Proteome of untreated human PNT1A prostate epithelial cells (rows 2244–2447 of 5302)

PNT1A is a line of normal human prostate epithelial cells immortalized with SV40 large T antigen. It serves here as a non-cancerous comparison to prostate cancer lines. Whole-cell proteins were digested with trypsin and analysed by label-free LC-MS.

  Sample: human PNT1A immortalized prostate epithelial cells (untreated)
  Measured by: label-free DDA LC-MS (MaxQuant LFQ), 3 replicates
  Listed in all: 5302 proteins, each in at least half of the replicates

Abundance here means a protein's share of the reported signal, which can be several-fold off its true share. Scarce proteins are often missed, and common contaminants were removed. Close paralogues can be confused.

2244. UBA3 (NEDD8-activating enzyme E1 catalytic subunit)  40 ppm
2245. CHMP5 (Charged multivesicular body protein 5)  40 ppm
2246. PLAA (Phospholipase A-2-activating protein)  40 ppm
2247. ALAD (Delta-aminolevulinic acid dehydratase)  40 ppm
2248. CHAF1B (Chromatin assembly factor 1 subunit B)  40 ppm
2249. SUN1 (SUN domain-containing protein 1)  40 ppm
2250. NFU1 (NFU1 iron-sulfur cluster scaffold homolog, mitochondrial)  40 ppm
2251. RAB18 (Ras-related protein Rab-18)  40 ppm
2252. DNAJC10 (DnaJ homolog subfamily C member 10)  40 ppm
2253. OCRL (Inositol polyphosphate 5-phosphatase OCRL)  40 ppm
2254. CFAP20 (Cilia- and flagella-associated protein 20)  39 ppm
2255. CTSZ (Cathepsin Z)  39 ppm
2256. STX7 (Syntaxin-7)  39 ppm
2257. DTD1 (D-aminoacyl-tRNA deacylase 1)  39 ppm
2258. WDR43 (WD repeat-containing protein 43)  39 ppm
2259. BET1 (BET1 homolog)  39 ppm
2260. NUP43 (Nucleoporin Nup43)  39 ppm
2261. UBE2H (Ubiquitin-conjugating enzyme E2 H)  39 ppm
2262. NUP35 (Nucleoporin NUP35)  39 ppm
2263. FTSJ3 (pre-rRNA 2'-O-ribose RNA methyltransferase FTSJ3)  39 ppm
2264. ATP13A1 (Endoplasmic reticulum transmembrane helix translocase)  39 ppm
2265. THOC1 (THO complex subunit 1)  39 ppm
2266. PLP2 (Proteolipid protein 2)  39 ppm
2267. YTHDC1 (YTH domain-containing protein 1)  39 ppm
2268. PIR (Pirin)  39 ppm
2269. BOLA2 (BolA-like protein 2)  39 ppm
2270. SEC62 (Translocation protein SEC62)  39 ppm
2271. SDF2L1 (Stromal cell-derived factor 2-like protein 1)  39 ppm
2272. HMOX2 (Heme oxygenase 2)  39 ppm
2273. GEMIN4 (Gem-associated protein 4)  39 ppm
2274. MVD (Diphosphomevalonate decarboxylase)  39 ppm
2275. POLR2E (DNA-directed RNA polymerases I, II, and III subunit RPABC1)  39 ppm
2276. PEF1 (Peflin)  39 ppm
2277. UFM1 (Ubiquitin-fold modifier 1)  38 ppm
2278. PPID (Peptidyl-prolyl cis-trans isomerase D)  38 ppm
2279. PSMD9 (26S proteasome non-ATPase regulatory subunit 9)  38 ppm
2280. FAHD2A/FAHD2B (Oxaloacetate tautomerase FAHD2A, mitochondrial)  38 ppm
2281. TRIOBP (TRIO and F-actin-binding protein)  38 ppm
2282. HELLS (Lymphoid-specific helicase)  38 ppm
2283. DHX38 (Pre-mRNA-splicing factor ATP-dependent RNA helicase PRP16)  38 ppm
2284. PPFIA1 (Liprin-alpha-1)  38 ppm
2285. LARP4 (La-related protein 4)  38 ppm
2286. TEX10 (Testis-expressed protein 10)  38 ppm
2287. ERG28 (Ergosterol biosynthetic protein 28 homolog)  38 ppm
2288. SORBS3 (Vinexin)  38 ppm
2289. KIF2A (Kinesin-like protein KIF2A)  38 ppm
2290. WDR45B (WD repeat domain phosphoinositide-interacting protein 3)  38 ppm
2291. PTRH2 (Peptidyl-tRNA hydrolase 2, mitochondrial)  38 ppm
2292. FGF2 (Fibroblast growth factor 2)  38 ppm
2293. CC2D1A (Coiled-coil and C2 domain-containing protein 1A)  38 ppm
2294. DNPH1 (5-hydroxymethyl-dUMP N-hydrolase)  38 ppm
2295. SLC7A1 (High affinity cationic amino acid transporter 1)  38 ppm
2296. TRA2A (Transformer-2 protein homolog alpha)  38 ppm
2297. PPCS (Phosphopantothenate--cysteine ligase)  38 ppm
2298. MRPL45 (Large ribosomal subunit protein mL45)  38 ppm
2299. KNTC1 (Kinetochore-associated protein 1)  38 ppm
2300. WDR3 (WD repeat-containing protein 3)  38 ppm
2301. RPF2 (Ribosome production factor 2 homolog)  38 ppm
2302. MRPL14 (Large ribosomal subunit protein uL14m)  38 ppm
2303. GTF2F1 (General transcription factor IIF subunit 1)  38 ppm
2304. P3H2 (Prolyl 3-hydroxylase 2)  37 ppm
2305. MYADM (Myeloid-associated differentiation marker)  37 ppm
2306. RTTN (Rotatin)  37 ppm
2307. PNKP (Bifunctional polynucleotide phosphatase/kinase)  37 ppm
2308. HSPA4L (Heat shock 70 kDa protein 4L)  37 ppm
2309. NOC4L (Nucleolar complex protein 4 homolog)  37 ppm
2310. VIRMA (Protein virilizer homolog)  37 ppm
2311. DCTN4 (Dynactin subunit 4)  37 ppm
2312. RBM26 (RNA-binding protein 26)  37 ppm
2313. TRMT112 (Multifunctional methyltransferase subunit TRM112-like protein)  37 ppm
2314. SLC39A14 (Metal cation symporter ZIP14)  37 ppm
2315. TSG101 (Tumor susceptibility gene 101 protein)  37 ppm
2316. MRPL48 (Large ribosomal subunit protein mL48)  37 ppm
2317. RNMT (mRNA cap guanine-N(7) methyltransferase)  37 ppm
2318. TIAL1 (Nucleolysin TIAR)  37 ppm
2319. IFI35 (Interferon-induced 35 kDa protein)  37 ppm
2320. ARFIP1 (Arfaptin-1)  37 ppm
2321. PEX11B (Peroxisomal membrane protein 11B)  37 ppm
2322. BNIP1 (Vesicle transport protein SEC20)  37 ppm
2323. EPM2AIP1 (EPM2A-interacting protein 1)  37 ppm
2324. EXOSC2 (Exosome complex component RRP4)  37 ppm
2325. GINS2 (DNA replication complex GINS protein PSF2)  37 ppm
2326. SLC12A4 (Solute carrier family 12 member 4)  37 ppm
2327. STK38 (Serine/threonine-protein kinase 38)  37 ppm
2328. NPTN (Neuroplastin)  37 ppm
2329. POFUT2 (GDP-fucose protein O-fucosyltransferase 2)  37 ppm
2330. DOCK7 (Dedicator of cytokinesis protein 7)  37 ppm
2331. VPS16 (Vacuolar protein sorting-associated protein 16 homolog)  37 ppm
2332. ATXN2 (Ataxin-2)  37 ppm
2333. MEPCE (7SK snRNA methylphosphate capping enzyme)  37 ppm
2334. CUL4A (Cullin-4A)  37 ppm
2335. DHCR7 (7-dehydrocholesterol reductase)  37 ppm
2336. ITGA6 (Integrin alpha-6)  37 ppm
2337. DDX50 (ATP-dependent RNA helicase DDX50)  37 ppm
2338. SNX4 (Sorting nexin-4)  37 ppm
2339. PRKAG1 (5'-AMP-activated protein kinase subunit gamma-1)  37 ppm
2340. PPIG (Peptidyl-prolyl cis-trans isomerase G)  37 ppm
2341. CAT (Catalase)  37 ppm
2342. UFC1 (Ubiquitin-fold modifier-conjugating enzyme 1)  37 ppm
2343. EXOSC7 (Exosome complex component RRP42)  37 ppm
2344. ATG3 (Ubiquitin-like-conjugating enzyme ATG3)  37 ppm
2345. RER1 (Protein RER1)  36 ppm
2346. LYSMD2 (LysM and putative peptidoglycan-binding domain-containing protein 2)  36 ppm
2347. ITGAV (Integrin alpha-V)  36 ppm
2348. ACOX3 (Peroxisomal acyl-coenzyme A oxidase 3)  36 ppm
2349. CYP51A1 (Lanosterol 14-alpha demethylase)  36 ppm
2350. BRI3BP (BRI3-binding protein)  36 ppm
2351. OFD1 (Centriole and centriolar satellite protein OFD1)  36 ppm, seen in 2 of 3
2352. POLR2C (DNA-directed RNA polymerase II subunit RPB3)  36 ppm
2353. FBLL1 (RNA 2'-O-methyltransferase FBLL1)  36 ppm
2354. TOM1 (Target of Myb1 membrane trafficking protein)  36 ppm
2355. MRPL53 (Large ribosomal subunit protein mL53)  36 ppm
2356. PDE12 (2',5'-phosphodiesterase 12)  36 ppm
2357. MRPS5 (Small ribosomal subunit protein uS5m)  36 ppm
2358. PHAX (Phosphorylated adapter RNA export protein)  36 ppm
2359. UTP20 (Small subunit processome component 20 homolog)  36 ppm
2360. PTPN14 (Tyrosine-protein phosphatase non-receptor type 14)  36 ppm
2361. ATP5MK (ATP synthase F(0) complex subunit k, mitochondrial)  36 ppm
2362. MEST (Mesoderm-specific transcript homolog protein)  36 ppm
2363. ATPAF1 (ATP synthase mitochondrial F1 complex assembly factor 1)  36 ppm
2364. TRIM33 (E3 ubiquitin-protein ligase TRIM33)  36 ppm
2365. NDUFS7 (NADH dehydrogenase [ubiquinone] iron-sulfur protein 7, mitochondrial)  36 ppm
2366. MVK (Mevalonate kinase)  36 ppm
2367. NAPG (Gamma-soluble NSF attachment protein)  36 ppm
2368. ACSF2 (Medium-chain acyl-CoA ligase ACSF2, mitochondrial)  36 ppm
2369. GMPPB (Mannose-1-phosphate guanylyltransferase catalytic subunit beta)  36 ppm
2370. MYL9 (Myosin regulatory light polypeptide 9)  36 ppm
2371. ABHD12 (Lysophosphatidylserine lipase ABHD12)  36 ppm
2372. BLOC1S3 (Biogenesis of lysosome-related organelles complex 1 subunit 3)  36 ppm
2373. HINT2 (Adenosine 5'-monophosphoramidase HINT2)  36 ppm
2374. TM9SF2 (Transmembrane 9 superfamily member 2)  36 ppm
2375. CDK5RAP2 (CDK5 regulatory subunit-associated protein 2)  36 ppm
2376. NT5E (5'-nucleotidase)  36 ppm
2377. SOS1 (Son of sevenless homolog 1)  36 ppm
2378. VPS45 (Vacuolar protein sorting-associated protein 45)  36 ppm
2379. DDX41 (Probable ATP-dependent RNA helicase DDX41)  36 ppm
2380. COPS8 (COP9 signalosome complex subunit 8)  36 ppm
2381. APOL2 (Apolipoprotein L2)  35 ppm
2382. SNX17 (Sorting nexin-17)  35 ppm
2383. TMEM245 (Transmembrane protein 245)  35 ppm
2384. UBE2S (Ubiquitin-conjugating enzyme E2 S)  35 ppm
2385. NOM1 (Nucleolar MIF4G domain-containing protein 1)  35 ppm
2386. WASHC2C/WASHC2A (WASH complex subunit 2C)  35 ppm
2387. CTSB (Cathepsin B)  35 ppm
2388. CPPED1 (Serine/threonine-protein phosphatase CPPED1)  35 ppm
2389. VAV2 (Guanine nucleotide exchange factor VAV2)  35 ppm
2390. GIT1 (ARF GTPase-activating protein GIT1)  35 ppm
2391. BAIAP2 (BAR/IMD domain-containing adapter protein 2)  35 ppm
2392. USP15 (Ubiquitin carboxyl-terminal hydrolase 15)  35 ppm
2393. GCLM (Glutamate--cysteine ligase regulatory subunit)  35 ppm
2394. VPS33A (Vacuolar protein sorting-associated protein 33A)  35 ppm
2395. GATAD2A (Transcriptional repressor p66-alpha)  35 ppm
2396. TOMM34 (Mitochondrial import receptor subunit TOM34)  35 ppm
2397. ATP5PF (ATP synthase peripheral stalk subunit F6, mitochondrial)  35 ppm
2398. GPAA1 (GPI-anchor transamidase component GPAA1)  35 ppm
2399. FAM83H (Protein FAM83H)  35 ppm
2400. GPRC5A (Retinoic acid-induced protein 3)  35 ppm
2401. AK3 (GTP:AMP phosphotransferase AK3, mitochondrial)  35 ppm
2402. SCAMP2 (Secretory carrier-associated membrane protein 2)  35 ppm
2403. SPTLC1 (Serine palmitoyltransferase 1)  35 ppm
2404. ERGIC2 (Endoplasmic reticulum-Golgi intermediate compartment protein 2)  35 ppm
2405. RAP1GDS1 (Rap1 GTPase-GDP dissociation stimulator 1)  35 ppm
2406. UNG (Uracil-DNA glycosylase)  34 ppm
2407. DLG1 (Disks large homolog 1)  34 ppm
2408. ARFGAP3 (ADP-ribosylation factor GTPase-activating protein 3)  34 ppm
2409. DPP7 (Dipeptidyl peptidase 2)  34 ppm
2410. GYS1 (Glycogen [starch] synthase, muscle)  34 ppm
2411. UBR7 (Putative E3 ubiquitin-protein ligase UBR7)  34 ppm
2412. KIFC1 (Kinesin-like protein KIFC1)  34 ppm
2413. ALDH5A1 (Succinate-semialdehyde dehydrogenase, mitochondrial)  34 ppm
2414. ADD3 (Gamma-adducin)  34 ppm
2415. GRIPAP1 (GRIP1-associated protein 1)  34 ppm
2416. OAS2 (2'-5'-oligoadenylate synthase 2)  34 ppm
2417. SH3BGRL3 (SH3 domain-binding glutamic acid-rich-like protein 3)  34 ppm
2418. DHODH (Dihydroorotate dehydrogenase (quinone), mitochondrial)  34 ppm
2419. ARL6IP5 (PRA1 family protein 3)  34 ppm
2420. FTO (Alpha-ketoglutarate-dependent dioxygenase FTO)  34 ppm
2421. SEC24D (Protein transport protein Sec24D)  34 ppm
2422. BCL2L13 (Bcl-2-like protein 13)  34 ppm
2423. DHX29 (ATP-dependent RNA helicase DHX29)  34 ppm
2424. UPP1 (Uridine phosphorylase 1)  34 ppm
2425. ZC3H11A (Zinc finger CCCH domain-containing protein 11A)  34 ppm
2426. DCP1A (mRNA-decapping enzyme 1A)  34 ppm
2427. MRPL44 (Large ribosomal subunit protein mL44)  34 ppm
2428. GUK1 (Guanylate kinase)  34 ppm
2429. PPP4C (Serine/threonine-protein phosphatase 4 catalytic subunit)  34 ppm
2430. CD82 (CD82 antigen)  34 ppm
2431. TACO1 (Translational activator of cytochrome c oxidase 1)  34 ppm
2432. SDSL (Serine dehydratase-like)  34 ppm
2433. SRA1 (Steroid receptor RNA activator 1)  34 ppm
2434. GOSR1 (Golgi SNAP receptor complex member 1)  34 ppm
2435. RAB35 (Ras-related protein Rab-35)  34 ppm
2436. TXNRD2 (Thioredoxin reductase 2, mitochondrial)  34 ppm
2437. NOP16 (Nucleolar protein 16)  34 ppm
2438. RBM12B (RNA-binding protein 12B)  34 ppm
2439. PPP1R8 (Nuclear inhibitor of protein phosphatase 1)  34 ppm
2440. TRIP12 (E3 ubiquitin-protein ligase TRIP12)  34 ppm
2441. COQ9 (Ubiquinone biosynthesis protein COQ9, mitochondrial)  34 ppm
2442. RSF1 (Remodeling and spacing factor 1)  34 ppm
2443. CHD3 (Chromodomain-helicase-DNA-binding protein 3)  34 ppm
2444. PPP1R10 (Serine/threonine-protein phosphatase 1 regulatory subunit 10)  34 ppm
2445. ADISSP (Adipose-secreted signaling protein)  33 ppm
2446. AP1S1 (AP-1 complex subunit sigma-1A)  33 ppm
2447. CTBP2 (C-terminal-binding protein 2)  33 ppm